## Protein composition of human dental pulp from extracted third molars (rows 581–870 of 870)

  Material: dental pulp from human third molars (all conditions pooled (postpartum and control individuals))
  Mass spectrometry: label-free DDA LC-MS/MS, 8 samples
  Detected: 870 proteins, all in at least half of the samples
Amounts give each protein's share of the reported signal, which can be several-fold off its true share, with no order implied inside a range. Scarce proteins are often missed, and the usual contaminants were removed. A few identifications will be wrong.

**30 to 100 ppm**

| symbol | accession |
| --- | --- |
| ACAA2 | P42765 |
| ALPL | P05186 |
| ANP32A | P39687 |
| ANXA11 | P50995 |
| APEX1 | P27695 |
| APOD | P05090 |
| APOE | P02649 |
| APRT | P07741 |
| ARHGDIB | P52566 |
| ASAH1 | Q13510 |
| ATP5F1C | P36542 |
| ATP5MF | P56134 |
| BLVRA | P53004 |
| BPGM | P07738 |
| C11orf54 | Q9H0W9 |
| C1QBP | Q07021 |
| CAMK2D | Q13557 |
| CAND1 | Q86VP6 |
| CARHSP1 | Q9Y2V2 |
| CBX1 | P83916 |
| CCT4 | P50991 |
| CD81 | P60033 |
| CDC42 | P60953 |
| CFHR1 | Q03591 |
| CIRBP | K7ELT6 |
| CMPK1 | P30085 |
| CNRIP1 | Q96F85 |
| CORO1C | Q9ULV4 |
| COX6B1 | P14854 |
| CPNE3 | O75131 |
| CSNK2A1 | P68400 |
| CSNK2B | P67870 |
| CTNNB1 | P35222 |
| CTNND1 | O60716 |
| CZIB | Q9NWV4 |
| DBNL | Q9UJU6 |
| DDAH1 | O94760 |
| DDX1 | Q92499 |
| DHX9 | Q08211 |
| DNPH1 | O43598 |
| EFEMP1 | Q12805 |
| EIF4A1 | P60842 |
| EIF4H | Q15056 |
| EPB41L3 | Q9Y2J2 |
| ERP44 | Q9BS26 |
| F12 | P00748 |
| FERMT2 | Q96AC1 |
| FMOD | Q06828 |
| G6PD | P11413 |
| GCSH | P23434 |
| GNAS | P63092 |
| GORASP2 | Q9H8Y8 |
| GOT1 | P17174 |
| GSTM1 | P09488 |
| HEBP1 | Q9NRV9 |
| HLA-A | P04439 |
| HNRNPA0 | Q13151 |
| HNRNPH2 | P55795 |
| HNRNPUL2 | Q1KMD3 |
| IAH1 | Q2TAA2 |
| IDH3A | P50213 |
| IGHA2 | A0A0G2JMB2 |
| IGHV3-66/IGHV3-30-3/IGHV3-53/… | A0A0C4DH42 |
| IGHV3-72 | A0A0B4J1Y9 |
| IGHV4-38-2/IGHV4-30-4/IGHV4-61/… | P0DP08 |
| ILK | Q13418 |
| IMPA1 | P29218 |
| KHSRP | Q92945 |
| LMNB1 | P20700 |
| LTA4H | P09960 |
| MAPK3 | P27361 |
| MAPRE1 | Q15691 |
| MPST | P25325 |
| MTAP | Q13126 |
| MTHFD1 | P11586 |
| MXRA7 | P84157 |
| MYOF | Q9NZM1 |
| NT5C | Q8TCD5 |
| OLA1 | Q9NTK5 |
| PADI2 | Q9Y2J8 |
| PDCD4 | Q53EL6 |
| PDCD6IP | Q8WUM4 |
| PFDN2 | Q9UHV9 |
| PFN2 | P35080 |
| PHGDH | O43175 |
| PPIL3 | Q9H2H8 |
| PPP1R7 | Q15435 |
| PRPS1/PRPS2 | P60891 |
| PSMA3 | P25788 |
| PSMB1 | P20618 |
| PSMB6 | P28072 |
| PSMC4 | P43686 |
| PTGES3 | Q15185 |
| PTGR1 | Q14914 |
| RBBP4 | Q09028 |
| RCN1 | Q15293 |
| RPL10 | P27635 |
| RPL12 | P30050 |
| RPL24 | P83731 |
| RPL27A | P46776 |
| RPL36 | Q9Y3U8 |
| RPL38 | P63173 |
| RPL7 | P18124 |
| RPN1 | P04843 |
| RPN2 | P04844 |
| RPS10/RPS10P5 | P46783 |
| RPS16 | P62249 |
| RPS17 | P08708 |
| RPS18 | P62269 |
| RPS24 | P62847 |
| RPS25 | P62851 |
| RPS26/RPS26P11 | P62854 |
| RPS6 | P62753 |
| SND1 | Q7KZF4 |
| SNRPD1 | P62314 |
| SNRPE | P62304 |
| SRP14 | P37108 |
| SRSF1 | Q07955 |
| SSBP1 | Q04837 |
| STAT1 | P42224 |
| SULT1A2/SULT1A1 | P50226 |
| SYNCRIP | O60506 |
| SYNM | O15061 |
| TBCB | Q99426 |
| TFG | C9JTY3 |
| TICAM2/TMED7 | Q86XR7 |
| TMED9 | Q9BVK6 |
| TMPO | P42167 |
| TSN | Q15631 |
| UBE2L3/UBE2L5 | P68036 |
| UGP2 | Q16851 |
| UQCRFS1/UQCRFS1P1 | P47985 |

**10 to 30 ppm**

| gene name | protein id |
| --- | --- |
| ACAT2 | Q9BWD1 |
| AK1 | P00568 |
| AK2 | P54819 |
| AK3 | Q9UIJ7 |
| AP2A2 | O94973 |
| AP2B1 | P63010 |
| APOC2 | P02655 |
| ARL3 | P36405 |
| ARL6IP5 | O75915 |
| ASS1 | P00966 |
| ATP5ME | P56385 |
| ATP5PB | P24539 |
| C5 | P01031 |
| CALU | O43852 |
| CDH13 | P55290 |
| CLIC4 | Q9Y696 |
| CNP | P09543 |
| COL21A1 | Q96P44 |
| COL4A1 | P02462 |
| CORO1B | Q9BR76 |
| COX7A2 | P14406 |
| CS | O75390 |
| CTSZ | Q9UBR2 |
| CTTN | Q14247 |
| CYP1B1 | Q16678 |
| DCTN1 | Q14203 |
| DDOST | P39656 |
| DR1 | Q01658 |
| DUT | P33316 |
| DYNC1LI2 | O43237 |
| EEF1B2 | P24534 |
| EHD1/EHD3 | Q9H4M9 |
| EIF1AX/EIF1AY | P47813 |
| EIF3F | O00303 |
| ESYT1 | Q9BSJ8 |
| FAH | P16930 |
| FBLN1 | P23142 |
| FBLN2 | P98095 |
| FKBP2 | P26885 |
| GBE1 | Q04446 |
| GLOD4 | Q9HC38 |
| GLS | O94925 |
| GNAI1 | P63096 |
| GSTK1 | Q9Y2Q3 |
| HDHD2 | Q9H0R4 |
| HNRNPF | P52597 |
| HSBP1 | O75506 |
| HSD17B12 | Q53GQ0 |
| HSPA12B | Q96MM6 |
| HSPA4 | P34932 |
| ISOC2 | Q96AB3 |
| IVD | P26440 |
| KHDRBS1 | Q07666 |
| KPNB1 | Q14974 |
| LAMC1 | P11047 |
| LAMP1 | P11279 |
| LHPP | Q9H008 |
| LPP | Q93052 |
| LYZ | P61626 |
| MBP | P02686 |
| METAP2 | P50579 |
| MT-CO2 | P00403 |
| MX1 | P20591 |
| NDUFS1 | P28331 |
| NDUFS3 | O75489 |
| NEFH | P12036 |
| NIBAN2 | Q96TA1 |
| NIPSNAP2 | O75323 |
| NUCB1 | Q02818 |
| NUDT5 | Q9UKK9 |
| NUMA1 | Q14980 |
| OTUB1 | Q96FW1 |
| P4HA1 | P13674 |
| PABPC4 | Q13310 |
| PAICS | P22234 |
| PARP1 | P09874 |
| PARVA | Q9NVD7 |
| PC | P11498 |
| PDHA1 | P08559 |
| PDLIM7 | Q9NR12 |
| PGD | P52209 |
| PGM2 | Q96G03 |
| PLCD1 | P51178 |
| PNPO | Q9NVS9 |
| POGLUT3 | Q7Z4H8 |
| PRDX4 | Q13162 |
| PRPF19 | Q9UMS4 |
| PSMB2 | P49721 |
| PSMB7 | Q99436 |
| PSMC3 | P17980 |
| PSMC6 | P62333 |
| RAB14 | P61106 |
| RAB5B | P61020 |
| RNPEP | Q9H4A4 |
| RPE | Q96AT9 |
| RPL10A | P62906 |
| RPL17 | P18621 |
| RPL6 | Q02878 |
| RPS15A | P62244 |
| RPS5 | P46782 |
| RRBP1 | Q9P2E9 |
| RTCB | Q9Y3I0 |
| RTRAF | Q9Y224 |
| S100A16 | Q96FQ6 |
| SARS1 | P49591 |
| SNCA | P37840 |
| SNX2 | O60749 |
| SNX3/SNX12 | O60493 |
| SORBS3 | O60504 |
| SPAG9 | O60271 |
| SSB | P05455 |
| STXBP1 | A0A1B0GW76 |
| TARDBP | K7EJ99 |
| TBCA | O75347 |
| TGM2 | P21980 |
| TJP1 | Q07157 |
| TNS3/TNS2 | Q68CZ2 |
| TTN | Q8WZ42 |
| U2AF2 | P26368 |
| UQCRB | P14927 |
| VAPA | Q9P0L0 |
| VPS35 | Q96QK1 |
| WARS1 | P23381 |

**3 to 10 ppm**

| gene name | protein id |
| --- | --- |
| ACADM | P11310 |
| ATL3 | Q6DD88 |
| CDC42EP4 | Q9H3Q1 |
| CETN2 | P41208 |
| COPE | O14579 |
| COPS4 | Q9BT78 |
| CRK | P46108 |
| CYFIP1 | Q7L576 |
| DCTN3 | O75935 |
| DNPEP | Q9ULA0 |
| EFEMP2 | O95967 |
| FAM114A2 | Q9NRY5 |
| FASN | P49327 |
| GNA11/GNA14/GNAQ | P29992 |
| GNAI3 | P08754 |
| HPRT1 | P00492 |
| LSM7 | Q9UK45 |
| MICOS13 | Q5XKP0 |
| MTCH2 | Q9Y6C9 |
| MYO6 | Q9UM54 |
| NT5E | P21589 |
| PGM1 | P36871 |
| PPP2R2A/PPP2R2B/PPP2R2D | P63151 |
| PRKDC | P78527 |
| PSMD4 | P55036 |
| PTPA | Q15257 |
| SAMHD1 | Q9Y3Z3 |
| SELENOP | P49908 |
| SF3B3 | Q15393 |
| SURF4 | O15260 |
| TWF1 | Q12792 |
| TXNRD1 | Q16881 |

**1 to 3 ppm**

| gene name | accession |
| --- | --- |
| PITRM1 | Q5JRX3 |
| PSMD7 | P51665 |

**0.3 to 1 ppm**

| gene | accession |
| --- | --- |
| DDRGK1 | Q96HY6 |